# Chlorocebus sabaeus A0A0D9RN27 – Aldo_ket_red domain-containing protein

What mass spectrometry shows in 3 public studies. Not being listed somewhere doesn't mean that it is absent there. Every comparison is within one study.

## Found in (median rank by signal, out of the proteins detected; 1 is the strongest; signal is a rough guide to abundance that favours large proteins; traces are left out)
- Vero E6 cells (Chlorocebus sabaeus with Severe acute respiratory syndrome coronavirus 2)	#630 of 1600 (3 studies, 460 to 3100)
- Vero E6 cells	#3900 of 6100 (1 study)

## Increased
- SARS-CoV-2 infection (24 h) vs mock [Vero E6 African green monkey kidney cells]: 1.3x (n=3)